IWS1 (TFIIS N-terminal domain-containing protein), Gallus gallus [E1BRQ9]

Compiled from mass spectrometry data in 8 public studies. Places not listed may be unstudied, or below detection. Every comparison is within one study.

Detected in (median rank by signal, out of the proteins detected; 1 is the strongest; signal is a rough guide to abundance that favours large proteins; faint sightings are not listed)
• chondrogenic micromass culture; rank 1600 of 5900 (1 study)
• DT40 cells; rank 2200 of 5100 (2 studies, 1800 to 2600)
• bursa of Fabricius (Gallus gallus with Reticuloendotheliosis virus); rank 2600 of 5600 (1 study)
• midbrain; rank 2700 of 5800 (1 study)
• brain; rank 2900 of 6300 (1 study)
• liver; rank 3500 of 5300 (1 study)

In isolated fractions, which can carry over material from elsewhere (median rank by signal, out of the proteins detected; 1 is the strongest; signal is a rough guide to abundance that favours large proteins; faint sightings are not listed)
• DT40 cells, chromatin; rank 1200 of 5700 (1 study)

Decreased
• chondrogenic micromass cultures from chicken embryonic limb bud chondroprogenitor cells | day 15 vs day 1 of chondrogenic culture | 2.4× (n=3)
• chondrogenic micromass cultures from chicken embryonic limb bud chondroprogenitor cells | day 6 vs day 1 of chondrogenic culture | 2× (n=3)

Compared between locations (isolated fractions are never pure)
• Gallus gallus embryo cells | migrasomes (collagen) vs cell body | 2× lower (n=3)
• Gallus gallus embryo cells | migrasomes (trypsin) vs cell body | 2× lower (n=2)